Title: Sus scrofa DPH5 (diphthine methyl ester synthase) [F1S569]

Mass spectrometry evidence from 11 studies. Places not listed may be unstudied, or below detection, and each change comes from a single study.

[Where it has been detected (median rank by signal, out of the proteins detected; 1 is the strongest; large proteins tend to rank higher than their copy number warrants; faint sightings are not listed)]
endometrium  #2100 of 5100 (1 study)
longissimus dorsi muscle  #2300 of 5100 (1 study)
cerebral cortex  #2500 of 4600 (1 study)
pancreatic ductal organoids  #3400 of 8300 (1 study)
pituitary gland  #3400 of 6400 (1 study)
anterior pituitary cells  #3500 of 6400 (1 study)
liver  #3300 of 5600 (1 study)
caudate nucleus  #3400 of 5100 (1 study)
left ventricle  #3400 of 5000 (1 study)
lung  #4000 of 6100 (1 study)
pancreas  #4300 of 6500 (2 studies, 4100 to 4600)

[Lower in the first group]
6 months vs 0 months old, large-body Lijiang pigs — longissimus dorsi muscle of large-body Lijiang pigs — 1.7-fold (n=3)
6 months vs 0 months old, small-body Lijiang pigs — longissimus dorsi muscle of small-body Lijiang pigs — 1.6-fold (n=3)